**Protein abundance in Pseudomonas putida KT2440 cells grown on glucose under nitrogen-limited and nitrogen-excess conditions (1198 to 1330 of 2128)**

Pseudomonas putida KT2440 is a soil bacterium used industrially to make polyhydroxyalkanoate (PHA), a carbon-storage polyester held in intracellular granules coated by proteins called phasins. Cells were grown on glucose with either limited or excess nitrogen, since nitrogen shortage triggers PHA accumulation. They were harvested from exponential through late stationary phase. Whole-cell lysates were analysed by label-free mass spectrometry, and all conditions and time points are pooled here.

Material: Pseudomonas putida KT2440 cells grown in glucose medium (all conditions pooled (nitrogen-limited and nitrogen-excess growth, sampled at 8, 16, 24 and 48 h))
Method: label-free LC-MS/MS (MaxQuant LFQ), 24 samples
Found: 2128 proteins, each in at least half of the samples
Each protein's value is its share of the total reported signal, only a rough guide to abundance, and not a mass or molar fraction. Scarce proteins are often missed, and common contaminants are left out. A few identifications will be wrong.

nadC – Quinolinate phosphoribosyltransferase (Decarboxylating) monomer — 67 ppm
PP_5517 – Uncharacterized protein — 67 ppm, detected in 21 of 24
PP_2474 – Glutathione S-transferase family protein — 67 ppm, detected in 23 of 24
PP_4249 – KANL3/Tex30 alpha/beta hydrolase-like domain-containing protein — 67 ppm
astD – N-succinylglutamate 5-semialdehyde dehydrogenase — 67 ppm
PP_4770 – DUF2076 domain-containing protein — 67 ppm
PP_1209 – Cold-shock protein — 67 ppm
PP_0914 – GGDEF domain protein — 66 ppm
dapF – Diaminopimelate epimerase — 66 ppm, detected in 23 of 24
truD – tRNA pseudouridine synthase D — 66 ppm
iscR – HTH-type transcriptional regulator IscR — 66 ppm, detected in 23 of 24
bioA – Adenosylmethionine-8-amino-7-oxononanoate aminotransferase — 66 ppm
phaG – (R)-3-hydroxydecanoyl-ACP:CoA transacylase — 66 ppm
PP_3134 – Transferase — 66 ppm
rarA – DNA-dependent ATPase required for recombination — 66 ppm
flgK – Flagellar hook-associated protein FlgK — 66 ppm
queA – S-adenosylmethionine:tRNA ribosyltransferase-isomerase — 66 ppm
ribD – Riboflavin biosynthesis protein RibD — 66 ppm
PP_4163 – DUF4892 domain-containing protein — 65 ppm
PP_0430 – Uncharacterized protein — 65 ppm
cspA-I – Major cold shock protein — 65 ppm
PP_5157 – Solute-binding protein family 3/N-terminal domain-containing protein — 65 ppm
dadA2 – D-amino acid dehydrogenase 2 — 65 ppm
PP_3441 – Uncharacterized protein — 65 ppm
soxG – Sarcosine oxidase subunit gamma — 64 ppm
PP_1548 – Co-chaperone DjlA N-terminal domain-containing protein — 64 ppm
metN1 – Methionine import ATP-binding protein MetN 1 — 64 ppm, detected in 23 of 24
PP_0657 – Putative Amino acid ABC transporter, periplasmic amino acid-binding protein — 64 ppm
mltF – Membrane-bound lytic murein transglycosylase F — 64 ppm
hmgC – Maleylacetoacetate isomerase — 64 ppm
PP_4824 – Sensor histidine kinase/response regulator — 64 ppm
Nuh – Ribonucleoside hydrolase — 63 ppm
PP_1078 – Putative ABC transporter, ATP-binding protein — 63 ppm
ccoP-II – Cbb3-type cytochrome c oxidase subunit — 63 ppm
PP_5488 – Uncharacterized protein — 63 ppm, detected in 22 of 24
PP_4871 – Cytokinin riboside 5-monophosphate phosphoribohydrolase — 63 ppm, detected in 21 of 24
PP_1143 – 3-hydroxyisobutyrate dehydrogenase family protein — 63 ppm
PP_3644 – Putative Monooxygenase subunit — 63 ppm
PP_4616 – YebG family protein — 63 ppm
PP_3139 – Glycosyl transferase, group 1 family protein — 63 ppm
uvrB – UvrABC system protein B — 62 ppm
PP_2138 – DUF1653 domain-containing protein — 62 ppm, detected in 20 of 24
PP_5114 – Ribosomal RNA small subunit methyltransferase D — 62 ppm
hyuC – N-carbamoyl-beta-alanine amidohydrolase/allantoine amidohydrolase 2 — 62 ppm
PP_5172 – DUF2292 domain-containing protein — 62 ppm, detected in 15 of 24
PP_2191 – Putative Lipoprotein — 62 ppm, detected in 18 of 24
PP_0076 – Putative choline betaine-binding protein — 62 ppm, detected in 23 of 24
PP_4100 – Transcriptional regulator, Cro/CI family — 62 ppm
PP_4017 – JmjC domain-containing protein — 61 ppm, detected in 23 of 24
PP_0333 – Retropepsin-like aspartic endopeptidase domain-containing protein — 61 ppm
uvrD – DNA helicase — 61 ppm
mucA – Sigma factor AlgU negative regulatory protein — 61 ppm, detected in 22 of 24
fliG – Flagellar motor switch protein FliG — 61 ppm
PP_2323 – N-acetyltransferase domain-containing protein — 61 ppm, detected in 22 of 24
PP_4470 – Putative transcriptional regulator (Arc domain-containing) — 61 ppm, detected in 20 of 24
hmgA – Homogentisate 1,2-dioxygenase — 60 ppm
mupP – N-acetylmuramic acid 6-phosphate phosphatase — 60 ppm
PP_5732 – Putative metal-binding protein — 60 ppm
PP_4793 – Uncharacterized protein — 60 ppm, detected in 23 of 24
mutS – DNA mismatch repair protein MutS — 60 ppm
PP_1964 – Putative dGMP, dTMP, dhydroxyCMP kinase — 60 ppm
rlmE – Ribosomal RNA large subunit methyltransferase E — 60 ppm
PP_1779 – Lipopolysaccharide ABC export system, ATP-binding protein — 60 ppm
PP_4542 – Putative ABC transporter, ATP-binding protein/permease protein — 60 ppm
amaD – D-lysine oxidase — 60 ppm
ssuD – Alkanesulfonate monooxygenase — 60 ppm, detected in 18 of 24
tolA – Colicin S4 and filamentous phage transport system — 60 ppm
rnk – Regulator of nucleotide diphosphokinase — 60 ppm
PP_2121 – Putative Lipoprotein — 60 ppm, detected in 21 of 24
glgA – Glycogen synthase — 59 ppm
lolD – Lipoprotein-releasing system ATP-binding protein LolD — 59 ppm
aldA – Putative aldehyde dehydrogenase — 59 ppm
PP_0939 – Carbon-nitrogen hydrolase family protein — 59 ppm
yggW – Oxygen-independent coproporphyrinogen-III oxidase-like protein — 59 ppm
acd – Short-chain acyl-CoA dehydrogenase — 59 ppm
cobO – Corrinoid adenosyltransferase — 59 ppm, detected in 22 of 24
nadB – L-aspartate oxidase — 59 ppm
pdxB – Erythronate-4-phosphate dehydrogenase — 59 ppm
mreC – Cell shape-determining protein MreC — 59 ppm
trmB – tRNA (guanine-N(7)-)-methyltransferase — 59 ppm
livG – Branched chain amino acid transporter-ATP binding subunit — 58 ppm
PP_0707 – Putative membrane protein — 58 ppm
PP_2827 – Alcohol dehydrogenase, zinc-containing — 58 ppm
PP_0307 – Lysozyme inhibitor LprI-like N-terminal domain-containing protein — 58 ppm
fadD-II – Long-chain-fatty-acid/CoA ligase — 58 ppm
PP_3138 – VirK domain protein — 58 ppm, detected in 23 of 24
PP_4686 – Putative lipoprotein — 58 ppm, detected in 23 of 24
yheS – Putative of ABC superfamily informational factor: ATP-binding components — 58 ppm
queF – NADPH-dependent 7-cyano-7-deazaguanine reductase — 58 ppm
PP_1968 – TetR family transcriptional regulator — 58 ppm
PP_2505 – GAF domain/GGDEF domain protein — 58 ppm
fliF – Flagellar M-ring protein — 58 ppm
PP_0747 – Hypoxanthine-guanine phosphoribosyltransferase — 58 ppm
PP_0140 – Mce/MlaD domain-containing protein — 58 ppm, detected in 23 of 24
hemE – Uroporphyrinogen decarboxylase — 57 ppm
PP_2950 – Nuclear transport factor 2 family protein — 57 ppm
yejF – Microcin C transporter-ATP binding subunit — 57 ppm
yceG – Endolytic murein transglycosylase — 57 ppm
PP_1057 – Transcriptional regulator, PadR family — 57 ppm
zwfB – Glucose-6-phosphate 1-dehydrogenase — 57 ppm
PP_2528 – O-acetylhomoserine (Thiol)-lyase — 57 ppm, detected in 23 of 24
PP_0002 – Uncharacterized protein PP_0002 — 56 ppm, detected in 22 of 24
PP_5449 – Lipoprotein — 56 ppm
rbsR – DNA-binding transcriptional repressor — 56 ppm, detected in 21 of 24
tolR – Tol-Pal system protein TolR — 56 ppm
PP_2648 – Universal stress protein family — 56 ppm
PP_3814 – Polyamine ABC transporter, periplasmic polyamine-binding protein — 56 ppm, detected in 22 of 24
aroH – Phospho-2-dehydro-3-deoxyheptonate aldolase — 55 ppm
scpC – Propionyl-CoA:succinate CoA transferase — 55 ppm
PP_0858 – Putative methionine/glutamine aminotransferase — 55 ppm, detected in 23 of 24
PP_4428 – Amino acid ABC transporter, periplasmic amino acid-binding protein — 55 ppm, detected in 23 of 24
ycfH – tRNA D-aminoacylase — 55 ppm
PP_5100 – dITP/XTP pyrophosphatase — 55 ppm
PP_5550 – DUF4325 domain-containing protein — 55 ppm
selA – L-seryl-tRNA(Sec) selenium transferase — 55 ppm
PP_4030 – Enoyl-CoA hydratase/isomerase family protein — 55 ppm
PP_2686 – Transglutaminase-like superfamily domain protein — 55 ppm, detected in 12 of 24
ubiD – 3-octaprenyl-4-hydroxybenzoate carboxy-lyase — 55 ppm
purN – Phosphoribosylglycinamide formyltransferase — 54 ppm
thiE – Thiamine-phosphate synthase — 54 ppm, detected in 23 of 24
rluC – Pseudouridine synthase — 54 ppm, detected in 23 of 24
PP_1476 – YaeQ family protein — 54 ppm
ribF – Riboflavin biosynthesis protein — 54 ppm
cycH – Cytochrome c-type biogenesis protein — 53 ppm
PP_1849 – Uncharacterized protein — 53 ppm, detected in 19 of 24
sohB – Putative inner membrane peptidase — 53 ppm
PP_3140 – Glycosyl transferase, group 2 family protein — 53 ppm, detected in 21 of 24
PP_3024 – ATP-binding protein — 53 ppm, detected in 22 of 24
PP_5300 – Transcriptional regulator, LysR family — 53 ppm
dctD-I – C4-dicarboxylate transport transcriptional regulatory protein — 53 ppm
PP_4270 – Solute-binding protein family 3/N-terminal domain-containing protein — 53 ppm
gbcB – Putative glycine-betaine dioxygenase subunit — 53 ppm
pqqC – Pyrroloquinoline-quinone synthase — 52 ppm, detected in 23 of 24